## Arabidopsis thaliana MORF6, Multiple organellar RNA editing factor 6, mitochondrial

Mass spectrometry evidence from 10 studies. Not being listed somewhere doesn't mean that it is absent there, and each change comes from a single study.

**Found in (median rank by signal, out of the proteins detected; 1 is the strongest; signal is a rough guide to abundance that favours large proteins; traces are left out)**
mature pollen; rank 460 of 3700 (1 study)
cultured cells; rank 1100 of 4700 (2 studies, 240 to 1900)
seedling; rank 2800 of 6200 (4 studies, 1100 to 3800)
cell suspension culture; rank 2600 of 4800 (1 study)
whole plant; rank 3700 of 7700 (2 studies, 2700 to 4800)